# WD repeat-containing protein 26 homolog (CG7611) in Drosophila melanogaster

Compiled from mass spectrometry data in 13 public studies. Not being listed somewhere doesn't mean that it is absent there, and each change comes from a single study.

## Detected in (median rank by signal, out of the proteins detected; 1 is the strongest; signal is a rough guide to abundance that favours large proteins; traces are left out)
• S2R+ cells  #1300 of 4200 (1 study)
• prepupa  #1800 of 6900 (1 study)
• midgut  #1300 of 2400 (1 study)
• preblastoderm embryo extract  #1500 of 2500 (1 study)
• testis  #2400 of 5700 (1 study)
• flight muscle  #1500 of 2200 (1 study)
• head  #2400 of 5300 (3 studies, 2000 to 2400)
• larva  #2500 of 5100 (2 studies, 2200 to 2700)
• whole body  #2400 of 4900 (2 studies, 2100 to 2800)

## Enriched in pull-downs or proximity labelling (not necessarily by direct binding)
• HA-LUBEL 1-872 pull-down vs LacZ control, in anti-HA pull-downs from body-wall carcass of third-instar Drosophila melanogaster larvae expressing the transgene in muscle (Mef2-GAL4): 8.3-fold (n=2)
• hangover-GFP anti-GFP IP vs untagged control anti-GFP IP, in nuclear extracts of Drosophila S2 cells: quantified only in hangover-GFP IP (n=3)